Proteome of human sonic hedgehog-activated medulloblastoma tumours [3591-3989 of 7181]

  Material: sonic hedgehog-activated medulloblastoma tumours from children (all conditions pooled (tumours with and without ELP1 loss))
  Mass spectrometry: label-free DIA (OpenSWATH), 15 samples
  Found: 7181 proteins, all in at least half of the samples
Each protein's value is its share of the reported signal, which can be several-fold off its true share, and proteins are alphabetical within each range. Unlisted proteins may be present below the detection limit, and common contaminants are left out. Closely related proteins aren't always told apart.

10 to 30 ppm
symbol	description
ABCB6	ATP-binding cassette sub-family B member 6
ABLIM1	Actin-binding LIM protein 1
ABLIM3	Actin-binding LIM protein 3
ACACB	Acetyl-CoA carboxylase 2
ACADS	Short-chain specific acyl-CoA dehydrogenase, mitochondrial
ACOT8	Acyl-coenzyme A thioesterase 8
ACOX3	Peroxisomal acyl-coenzyme A oxidase 3
ACSL4	Long-chain-fatty-acid--CoA ligase 4
ADGRG1	Adhesion G-protein coupled receptor G1
ADI1	Acireductone dioxygenase
AFG2A	ATPase family gene 2 protein homolog A
AKR1C3	Aldo-keto reductase family 1 member C3
AKT1	RAC-alpha serine/threonine-protein kinase
ANGPTL2	Angiopoietin-related protein 2
ANKLE2	Ankyrin repeat and LEM domain-containing protein 2
ANKS1A	Ankyrin repeat and SAM domain-containing protein 1A
ANO6	Anoctamin-6
ANPEP	Aminopeptidase N
AP3M2	AP-3 complex subunit mu-2
APBB1	Amyloid beta precursor protein binding family B member 1
ARFGEF1	Brefeldin A-inhibited guanine nucleotide-exchange protein 1
ARGLU1	Arginine and glutamate-rich protein 1
ARHGEF11	Rho guanine nucleotide exchange factor 11
ARHGEF26	Rho guanine nucleotide exchange factor 26
ARL6IP1	ADP-ribosylation factor-like protein 6-interacting protein 1
ARMC1	Armadillo repeat-containing protein 1
ASAP2	Arf-GAP with SH3 domain, ANK repeat and PH domain-containing protein 2
ASF1B	Histone chaperone ASF1B
ATAD2	ATPase family AAA domain-containing protein 2
ATG5	Autophagy protein 5
ATL2	Atlastin-2
ATP5F1EP2	ATP synthase subunit epsilon-like protein, mitochondrial
ATP6V1E2	V-type proton ATPase subunit E 2
ATP9A	Probable phospholipid-transporting ATPase IIA
ATXN2	Ataxin-2
BAG2	BAG family molecular chaperone regulator 2
BAG3	BAG family molecular chaperone regulator 3
BBS1	BBSome complex member BBS1
BCAS3	BCAS3 microtubule associated cell migration factor
BCL7C	B-cell CLL/lymphoma 7 protein family member C
BCR	Breakpoint cluster region protein
BIRC6	Dual E2 ubiquitin-conjugating enzyme/E3 ubiquitin-protein ligase BIRC6
BRMS1L	Breast cancer metastasis-suppressor 1-like protein
BTAF1	TATA-binding protein-associated factor 172
C1orf198	Uncharacterized protein C1orf198
C1QB	Complement C1q subcomponent subunit B
C2orf49	Ashwin
C8A	Complement component C8 alpha chain
CA14	Carbonic anhydrase 14
CADPS2	Calcium-dependent secretion activator 2
CAMK2G	Calcium/calmodulin-dependent protein kinase type II subunit gamma
CAMSAP1	Calmodulin-regulated spectrin-associated protein 1
CAND2	Cullin-associated NEDD8-dissociated protein 2
CAP2	Adenylyl cyclase-associated protein 2
CASP6	Caspase-6
CD2AP	CD2-associated protein
CD47	Leukocyte surface antigen CD47
CD74	HLA class II histocompatibility antigen gamma chain
CDC16	Cell division cycle protein 16 homolog
CDH4	Cadherin-4
CDK3	Cyclin-dependent kinase 3
CDK4	Cyclin-dependent kinase 4
CDK9	Cyclin-dependent kinase 9
CELSR2	Cadherin EGF LAG seven-pass G-type receptor 2
CEP97	Centrosomal protein of 97 kDa
CFHR1	Complement factor H-related protein 1
CHDH	Choline dehydrogenase, mitochondrial
CHKB	Choline/ethanolamine kinase
CHMP1A	Charged multivesicular body protein 1a
CHMP3	Charged multivesicular body protein 3
CHMP4A	Charged multivesicular body protein 4a
CHN1	N-chimaerin
CHP1	Calcineurin B homologous protein 1
CHTF18	Chromosome transmission fidelity protein 18 homolog
CIT	Citron Rho-interacting kinase
CLPTM1	Putative lipid scramblase CLPTM1
CLSTN1	Calsyntenin-1
CLVS2	Clavesin-2
CNN2	Calponin-2
CNPY4	Protein canopy homolog 4
CNTNAP5	Contactin-associated protein-like 5
COA4	Cytochrome c oxidase assembly factor 4 homolog, mitochondrial
COA6	Cytochrome c oxidase assembly factor 6 homolog
COMMD2	COMM domain-containing protein 2
COX20	Cytochrome c oxidase assembly protein COX20, mitochondrial
COX7A2L	Cytochrome c oxidase subunit 7A2-like, mitochondrial
CPLX2	Complexin-2
CPSF4	Cleavage and polyadenylation specificity factor subunit 4
CRADD	Death domain-containing protein CRADD
CRAT	Carnitine O-acetyltransferase
CRYZL1	Quinone oxidoreductase-like protein 1
CSNK1E	Casein kinase I isoform epsilon
CSPG4	Chondroitin sulfate proteoglycan 4
CTDP1	RNA polymerase II subunit A C-terminal domain phosphatase
CTH	Cystathionine gamma-lyase
CTSA	Lysosomal protective protein
CUX1	Homeobox protein cut-like 1
CWC15	Spliceosome-associated protein CWC15 homolog
CYRIA	CYFIP-related Rac1 interactor A
DAB2	Disabled homolog 2
DAG1	Dystroglycan 1
DHX40	Probable ATP-dependent RNA helicase DHX40
DHX57	Putative ATP-dependent RNA helicase DHX57
DLG1	Disks large homolog 1
DNAJB4	DnaJ homolog subfamily B member 4
DNAJC2	DnaJ homolog subfamily C member 2
DNAJC3	DnaJ homolog subfamily C member 3
DNAJC5	DnaJ homolog subfamily C member 5
DNM3	Dynamin-3
DOCK10	Dedicator of cytokinesis protein 10
DPCD	Protein DPCD
DPH5	Diphthine methyl ester synthase
DPT	Dermatopontin
DPY19L1	Protein C-mannosyl-transferase DPY19L1
DRAP1	Dr1-associated corepressor
DUSP23	Dual specificity protein phosphatase 23
ECSIT	Evolutionarily conserved signaling intermediate in Toll pathway, mitochondrial
ELN	Elastin
ELOA	Elongin-A
EMC3	ER membrane protein complex subunit 3
EML1	Echinoderm microtubule-associated protein-like 1
EPB42	Protein 4.2
EPDR1	Mammalian ependymin-related protein 1
ERBIN	Erbin
ERCC2	General transcription and DNA repair factor IIH helicase subunit XPD
FAM120C	Constitutive coactivator of PPAR-gamma-like protein 2
FAM169A	Soluble lamin-associated protein of 75 kDa
FAM50A	Protein FAM50A
FBXL20	F-box/LRR-repeat protein 20
FMNL2	Formin-like protein 2
FMNL3	Formin-like protein 3
FMOD	Fibromodulin
FOXRED1	FAD-dependent oxidoreductase domain-containing protein 1
FRYL	Protein furry homolog-like
FSD1L	FSD1-like protein
FTH1	Ferritin heavy chain
FUT8	Alpha-(1,6)-fucosyltransferase
GALE	UDP-glucose 4-epimerase
GCLM	Glutamate--cysteine ligase regulatory subunit
GDPD1	Lysophospholipase D GDPD1
GET4	Golgi to ER traffic protein 4 homolog
GFM2	Ribosome-releasing factor 2, mitochondrial
GMPR2	GMP reductase 2
GNA14	Guanine nucleotide-binding protein subunit alpha-14
GOLGA1	Golgin subfamily A member 1
GOLPH3	Golgi phosphoprotein 3
GOLT1B	Vesicle transport protein GOT1B
GON7	EKC/KEOPS complex subunit GON7
GOPC	Golgi-associated PDZ and coiled-coil motif-containing protein
GOSR2	Golgi SNAP receptor complex member 2
GPAA1	GPI-anchor transamidase component GPAA1
GPALPP1	GPALPP motifs-containing protein 1
GPR89B	Golgi pH regulator B
GPX3	Glutathione peroxidase 3
GSTT1	Glutathione S-transferase theta-1
GYG1	Glycogenin-1
GYS1	Glycogen [starch] synthase, muscle
HAX1	HCLS1-associated protein X-1
HDAC3	Histone deacetylase 3
HECTD1	E3 ubiquitin-protein ligase HECTD1
HECW2	E3 ubiquitin-protein ligase HECW2
HEXIM1	Protein HEXIM1
HIKESHI	Protein Hikeshi
HIRIP3	HIRA-interacting protein 3
HK2	Hexokinase-2
HMBOX1	Homeobox-containing protein 1
HMBS	Porphobilinogen deaminase
HSF1	Heat shock factor protein 1
HSPA12B	Heat shock 70 kDa protein 12B
IFIT5	Interferon-induced protein with tetratricopeptide repeats 5
IFT25	Intraflagellar transport protein 25 homolog
IGBP1	Immunoglobulin-binding protein 1
IGHV3-7	Immunoglobulin heavy variable 3-7
IGHV3-9	Immunoglobulin heavy variable 3-9
IGSF8	Immunoglobulin superfamily member 8
INPP5F	Phosphatidylinositide phosphatase SAC2
INTS10	Integrator complex subunit 10
INTS11	Integrator complex subunit 11
INTS2	Integrator complex subunit 2
INTS4	Integrator complex subunit 4
INTS6	Integrator complex subunit 6
INTS7	Integrator complex subunit 7
ISCA2	Iron-sulfur cluster assembly 2 homolog, mitochondrial
ISG20L2	Interferon-stimulated 20 kDa exonuclease-like 2
ITGB5	Integrin beta-5
KATNB1	Katanin p80 WD40 repeat-containing subunit B1
KIF1B	Kinesin-like protein KIF1B
KIFBP	KIF-binding protein
KRAS	GTPase KRas
LDB2	LIM domain-binding protein 2
LTN1	E3 ubiquitin-protein ligase listerin
LXN	Latexin
LYZ	Lysozyme C
MAGI1	Membrane-associated guanylate kinase, WW and PDZ domain-containing protein 1
MARK2	Serine/threonine-protein kinase MARK2
MAZ	Myc-associated zinc finger protein
MBLAC2	Acyl-coenzyme A thioesterase MBLAC2
MCAT	Malonyl-CoA-acyl carrier protein transacylase, mitochondrial
MEAF6	Chromatin modification-related protein MEAF6
MECR	Enoyl-[acyl-carrier-protein] reductase, mitochondrial
MED12	Mediator of RNA polymerase II transcription subunit 12
MED14	Mediator of RNA polymerase II transcription subunit 14
MED4	Mediator of RNA polymerase II transcription subunit 4
MEIS1	Homeobox protein Meis1
MEMO1	Protein MEMO1
METTL16	RNA N(6)-adenosine-methyltransferase METTL16
METTL26	Methyltransferase-like 26
MFAP2	Microfibrillar-associated protein 2
MGA	MAX gene-associated protein
MGLL	Monoglyceride lipase
Mgu	Uroporphyrinogen-III synthase
MIDEAS	Mitotic deacetylase-associated SANT domain protein
MINPP1	Multiple inositol polyphosphate phosphatase 1
MIPEP	Mitochondrial intermediate peptidase
MLF2	Myeloid leukemia factor 2
MLH1	DNA mismatch repair protein Mlh1
MMAB	Corrinoid adenosyltransferase MMAB
MORF4L1	Mortality factor 4-like protein 1
MOV10	Helicase MOV-10
MPHOSPH10	U3 small nucleolar ribonucleoprotein protein MPP10
MPP1	55 kDa erythrocyte membrane protein
MRGBP	MRG/MORF4L-binding protein
MRPL23	Large ribosomal subunit protein uL23m
MRPL40	Large ribosomal subunit protein mL40
MRPL41	Large ribosomal subunit protein mL41
MRPS23	Small ribosomal subunit protein mS23
MRPS25	Small ribosomal subunit protein mS25
MRPS26	Small ribosomal subunit protein mS26
MSH3	DNA mismatch repair protein Msh3
MTARC1	Mitochondrial amidoxime-reducing component 1
MTHFD2	Bifunctional methylenetetrahydrofolate dehydrogenase/cyclohydrolase, mitochondrial
MTX3	Metaxin-3
MVB12B	Multivesicular body subunit 12B
MYADM	Myeloid-associated differentiation marker
MYCBP	c-Myc-binding protein
MZT1	Mitotic-spindle organizing protein 1
NAGLU	Alpha-N-acetylglucosaminidase
NCAPH	Condensin complex subunit 2
NDUFA3	NADH dehydrogenase [ubiquinone] 1 alpha subcomplex subunit 3
NDUFAF2	NADH dehydrogenase [ubiquinone] 1 alpha subcomplex assembly factor 2
NDUFAF4	NADH dehydrogenase [ubiquinone] 1 alpha subcomplex assembly factor 4
NEO1	Neogenin
NFS1	Cysteine desulfurase
NISCH	Nischarin
NLGN4X	Neuroligin-4, X-linked
NMD3	60S ribosomal export protein NMD3
NME7	Nucleoside diphosphate kinase homolog 7
NOL3	Nucleolar protein 3
NOL9	Polynucleotide 5'-hydroxyl-kinase NOL9
NPTX2	Neuronal pentraxin-2
NR2F1	COUP transcription factor 1
NSD2	Histone-lysine N-methyltransferase NSD2
NSD3	Histone-lysine N-methyltransferase NSD3
NSMCE4A	Non-structural maintenance of chromosomes element 4 homolog A
NUDT10	Diphosphoinositol polyphosphate phosphohydrolase 3-alpha
ORC2	Origin recognition complex subunit 2
ORC5	Origin recognition complex subunit 5
OS9	Protein OS-9
OSTF1	Osteoclast-stimulating factor 1
OTUD7B	OTU domain-containing protein 7B
PACS2	Phosphofurin acidic cluster sorting protein 2
PAK4	Serine/threonine-protein kinase PAK 4
PARD3	Partitioning defective 3 homolog
PARN	Poly(A)-specific ribonuclease PARN
PASK	PAS domain-containing serine/threonine-protein kinase
PCBD2	Pterin-4-alpha-carbinolamine dehydratase 2
PCLO	Protein piccolo
PDF	Peptide deformylase, mitochondrial
PDP1	[Pyruvate dehydrogenase [acetyl-transferring]]-phosphatase 1, mitochondrial
PGAP1	GPI inositol-deacylase
PHC3	Polyhomeotic-like protein 3
PHF20L1	PHD finger protein 20-like protein 1
PIGT	GPI-anchor transamidase component PIGT
PIK3R4	Phosphoinositide 3-kinase regulatory subunit 4
PLBD2	Putative phospholipase B-like 2
PLS1	Plastin-1
PLXDC2	Plexin domain-containing protein 2
PODXL	Podocalyxin
POLA1	DNA polymerase alpha catalytic subunit
POLA2	DNA polymerase alpha subunit B
PPHLN1	Periphilin-1
PPIL2	RING-type E3 ubiquitin-protein ligase PPIL2
PPP6R2	Serine/threonine-protein phosphatase 6 regulatory subunit 2
PRCC	Proline-rich protein PRCC
PREPL	Prolyl endopeptidase-like
PRIM2	DNA primase large subunit
PRKAR1B	cAMP-dependent protein kinase type I-beta regulatory subunit
PRKCA	Protein kinase C alpha type
PSMB8	Proteasome subunit beta type-8
PTPN9	Tyrosine-protein phosphatase non-receptor type 9
PUM3	Pumilio homolog 3
QSER1	Glutamine and serine-rich protein 1
RAB39B	Ras-related protein Rab-39B
RAB3A	Ras-related protein Rab-3A
RAB3B	Ras-related protein Rab-3B
RABEP2	Rab GTPase-binding effector protein 2
RABGEF1	Rab5 GDP/GTP exchange factor
RBCK1	RanBP-type and C3HC4-type zinc finger-containing protein 1
RBM28	RNA-binding protein 28
RBM6	RNA-binding protein 6
RER1	Protein RER1
REXO2	Oligoribonuclease, mitochondrial
RFX2	DNA-binding protein RFX2
RNASEH2B	Ribonuclease H2 subunit B
RNF7	RING-box protein 2
RPAP1	RNA polymerase II-associated protein 1
RPL37A	Large ribosomal subunit protein eL43
RPS6KA3	Ribosomal protein S6 kinase alpha-3
RRAS2	Ras-related protein R-Ras2
RRP1B	Ribosomal RNA processing protein 1 homolog B
SAMD4B	Protein Smaug homolog 2
SBNO1	Protein strawberry notch homolog 1
SCAF1	Splicing factor, arginine/serine-rich 19
SCAF11	Protein SCAF11
SCD5	Stearoyl-CoA desaturase 5
SCFD2	Sec1 family domain-containing protein 2
SCRN2	Secernin-2
SEL1L	Protein sel-1 homolog 1
SEPSECS	O-phosphoseryl-tRNA(Sec) selenium transferase
SEPTIN4	Septin-4
SERPINA4	Kallistatin
SESTD1	SEC14 domain and spectrin repeat-containing protein 1
SETD7	Histone-lysine N-methyltransferase SETD7
SETDB1	Histone-lysine N-methyltransferase SETDB1
SGCD	Delta-sarcoglycan
SH3BGRL2	SH3 domain-binding glutamic acid-rich-like protein 2
SIRT1	NAD-dependent protein deacetylase sirtuin-1
SIRT5	NAD-dependent protein deacylase sirtuin-5, mitochondrial
SLC25A10	Mitochondrial dicarboxylate carrier
SMAD2	Mothers against decapentaplegic homolog 2
SMAP1	Stromal membrane-associated protein 1
SMG9	Nonsense-mediated mRNA decay factor SMG9
SMIM20	Small integral membrane protein 20
SMYD3	Histone-lysine N-methyltransferase SMYD3
SNF8	Vacuolar-sorting protein SNF8
SNRNP27	U4/U6.U5 small nuclear ribonucleoprotein 27 kDa protein
SNX17	Sorting nexin-17
SPAG7	Sperm-associated antigen 7
SPC24	Kinetochore protein Spc24
SQSTM1	Sequestosome-1
SRPRA	Signal recognition particle receptor subunit alpha
SRR	Serine racemase
STX16	Syntaxin-16
SUDS3	Sin3 histone deacetylase corepressor complex component SDS3
SYNGR1	Synaptogyrin-1
SYNPO	Synaptopodin
TASOR	Protein TASOR
TBC1D23	TBC1 domain family member 23
TBK1	Serine/threonine-protein kinase TBK1
TCF20	Transcription factor 20
TDP1	Tyrosyl-DNA phosphodiesterase 1
TDP2	Tyrosyl-DNA phosphodiesterase 2
TELO2	Telomere length regulation protein TEL2 homolog
TIMM8B	Mitochondrial import inner membrane translocase subunit Tim8 B
TINAGL1	Tubulointerstitial nephritis antigen-like
TMA7	Translation machinery-associated protein 7
TMEM126A	Transmembrane protein 126A
TMEM165	Putative divalent cation/proton antiporter TMEM165
TMEM30A	Cell cycle control protein 50A
TMTC3	Protein O-mannosyl-transferase TMTC3
TMX2	Thioredoxin-related transmembrane protein 2
TOX4	TOX high mobility group box family member 4
TRAPPC4	Trafficking protein particle complex subunit 4
TRIM27	Zinc finger protein RFP
TRIM3	Tripartite motif-containing protein 3
TRMT1L	tRNA (guanine(27)-N(2))-dimethyltransferase
TRUB1	Pseudouridylate synthase TRUB1
TTC5	Tetratricopeptide repeat protein 5
TUT4	Terminal uridylyltransferase 4
UACA	Uveal autoantigen with coiled-coil domains and ankyrin repeats
UBAP2	Ubiquitin-associated protein 2
UBE2G2	Ubiquitin-conjugating enzyme E2 G2
UBE2T	Ubiquitin-conjugating enzyme E2 T
UFSP2	Ufm1-specific protease 2
UNCX	Homeobox protein unc-4 homolog
UNG	Uracil-DNA glycosylase
UTP18	U3 small nucleolar RNA-associated protein 18 homolog
VIPAS39	Spermatogenesis-defective protein 39 homolog
VPS26C	Vacuolar protein sorting-associated protein 26C
VPS39	Vam6/Vps39-like protein
VPS52	Vacuolar protein sorting-associated protein 52 homolog
VRK1	Serine/threonine-protein kinase VRK1
WBP2	WW domain-binding protein 2
WDR3	WD repeat-containing protein 3
WIPI2	WD repeat domain phosphoinositide-interacting protein 2
XRCC4	DNA repair protein XRCC4
XXYLT1	Xyloside xylosyltransferase 1
YAP1	Transcriptional coactivator YAP1
YTHDF3	YTH domain-containing family protein 3
ZBTB18	Zinc finger and BTB domain-containing protein 18
ZC2HC1A	Zinc finger C2HC domain-containing protein 1A
ZC3H7B	Zinc finger CCCH domain-containing protein 7B
ZFPL1	Zinc finger protein-like 1
ZNF423	Zinc finger protein 423
ZNF512	Zinc finger protein 512
ZNF579	Zinc finger protein 579
ZNF598	E3 ubiquitin-protein ligase ZNF598
ZNF618	Zinc finger protein 618
ZZZ3	ZZ-type zinc finger-containing protein 3